Title: Tex19.1, Testis-expressed protein 19.1 in Mus musculus

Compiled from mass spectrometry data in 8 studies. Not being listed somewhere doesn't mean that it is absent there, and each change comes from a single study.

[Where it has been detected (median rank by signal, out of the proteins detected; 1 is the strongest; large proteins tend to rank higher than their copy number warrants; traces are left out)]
* spermatogonia [no. 3100 of 4600 (1 study)]
* mini-oocytes [no. 3700 of 6000 (1 study)]
* NIH-3T3 cells [no. 4400 of 6800 (1 study)]
* embryonic stem cells [no. 4500 of 6800 (2 studies, 4400 to 4600)]
* testis [no. 5700 of 8600 (3 studies, 5200 to 6300)]